== MAGEA1 – Melanoma-associated antigen 1 in Homo sapiens ==

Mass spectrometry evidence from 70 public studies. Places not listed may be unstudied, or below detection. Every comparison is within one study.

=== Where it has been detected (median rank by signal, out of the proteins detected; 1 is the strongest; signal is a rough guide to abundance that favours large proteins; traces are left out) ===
* C-33 A cells  no. 300 of 1400 (1 study)
* LN-18 cells  no. 1200 of 2300 (1 study)
* HT-1080 cells  no. 1800 of 5000 (3 studies, 1600 to 5600)
* pancreatic duct-like organoids  no. 1700 of 3900 (1 study)
* K562 cells  no. 2300 of 7000 (9 studies, middle half 2000 to 3500)
* SK-MEL-147 cells  no. 2500 of 8000 (1 study)
* OVSAHO cells  no. 2000 of 5000 (1 study)
* 22Rv1 cells  no. 2200 of 6000 (5 studies, 1900 to 3500)
* U2OS cells  no. 2300 of 5400 (17 studies, middle half 1700 to 3000)
* MM.1S cells  no. 2600 of 6800 (3 studies, 2200 to 2700)
* giant cell tumor of bone cells  no. 2700 of 7000 (1 study)
* HPNE cells  no. 2300 of 4900 (1 study)
* MDA-MB-468 cells  no. 2800 of 6700 (1 study)
* LM3 cells  no. 3000 of 5300 (1 study)
* OPM-2 cells  no. 3800 of 8100 (1 study)
* ERα-CALUX cells  no. 2900 of 4700 (1 study)
* cultured cancer cells  no. 4100 of 8300 (1 study)
* T47D cells  no. 3400 of 5900 (1 study)
* NCI-H929 cells  no. 4200 of 8500 (1 study)
* 1321N1 cells  no. 4900 of 11000 (1 study)
* TT cells  no. 4300 of 8100 (1 study)
* HEL cells  no. 3500 of 5500 (1 study)
* HEL92.1.7 cells  no. 3700 of 5800 (1 study)
* NCI-H2030 cells  no. 4000 of 6200 (1 study)
* T24 cells  no. 4500 of 7700 (2 studies, 2800 to 6100)
* SaOS-2 cells  no. 4300 of 7000 (1 study)
* A375 cells  no. 5700 of 9000 (1 study)

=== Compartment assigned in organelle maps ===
* nucleus/chromatin  U2OS cells

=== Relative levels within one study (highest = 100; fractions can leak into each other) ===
* U2OS cells 100, RPE1 cells 3, HEK293T cells 2, HCT116 cells 2
* HuH-1 cells 100, SNU-182 cells 75, HLE cells 5
* SK-MEL-147 cells 100, NCI-H2030 cells 86, K562 cells 14
* HuH-1 cells 100, SNU-182 cells 74, HLE cells 5
* K562 cells 100

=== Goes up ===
* human 22Rv1 prostate cancer cells vs human RWPE-1 benign prostate epithelial cells; 22Rv1 prostate cancer cells vs benign RWPE-1 cells, both in MEM: quantified only in 22Rv1 (n=3)
* human NCI-H1944 lung adenocarcinoma cells; IFN-γ (24 h) vs no IFN-γ, both with negative control siRNA: 1.5× (n=3)
* human NCI-H1944 lung adenocarcinoma cells; IFN-γ (48 h) vs no IFN-γ, both with negative control siRNA: 1.4× (n=3)
* human SKOV3-IP1 ovarian cancer cells; 500 nM decitabine vs untreated: quantified only in decitabine (n=3)
* human U-2 OS osteosarcoma cells; 32 °C vs 37 °C in non-silencing control cells: 1.6× (n=4)
* human U-2 OS osteosarcoma cells; 32 °C vs 37 °C in CPSF6 knockdown cells: 2.6× (n=4)

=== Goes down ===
* human 22Rv1 prostate cancer cells expressing CRISPRi; PTGES3 CRISPRi knockdown vs control sgRNA: 1.7× (n=3)
* cultured human cells (FamC set); Torin vs DMSO: 1.3× (n=4)
* cultured human cells (FamB set); Torin plus ATR inhibitor vs Torin alone: 1.5× (n=4)
* human HT-1080 cells; PSTK knockout vs wild type: 1.9× (n=5)
* human HT-1080 cells; PSTK knockout vs wild type, both treated with BSO: 1.5× (n=5)
* NP-40-soluble proteins of human K562 cells; heat shock (1 h recovery) vs mock shock: 1.3× (n=3)
* human K562 chronic myeloid leukemia cells and their imatinib-resistant derivative ImR; imatinib-resistant ImR vs parental K562, both drug-free: 2.2× (n=4)
* human MM.1S multiple myeloma cells; palbociclib (24 h) vs DMSO: 1.4× (n=2)
* human MM.1S multiple myeloma cells; YKL-06-102 (24 h) vs DMSO: 1.4× (n=2)
* human U-2 OS osteosarcoma cells; CPSF6 knockdown vs non-silencing control, both at 39 °C: 1.6× (n=4)

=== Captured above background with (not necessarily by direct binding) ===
* streptavidin pull-downs of biotinylated proteins from human A375 melanoma cells expressing TurboID-HMGB2 vs streptavidin pull-downs of biotinylated proteins from human A375 melanoma cells expressing nuclear-localized TurboID; TurboID-HMGB2 pull-down vs nuclear-localized TurboID control: 2.9× (n=3)
* anti-GFP pull-downs from human ERCC1-deficient cells expressing GFP constructs; GFP-ERCC1 R156W pull-down vs GFP alone, untreated: 4.5× (n=4)
* anti-IgG, anti-CXXC1 and anti-SETD1 immunoprecipitations from human multiple myeloma cells; CXXC1 pull-down vs IgG control: quantified only in CXXC1 IP (n=4)
* anti-GFP pull-downs from human U2OS cells; GFP-VPS4a pull-down vs GFP control pull-down: quantified only in VPS4a bait (n=3)

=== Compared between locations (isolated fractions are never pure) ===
* Homo sapiens; KURAMOCHI vs OVSAHO cells: quantified only in OVSAHO (n=6)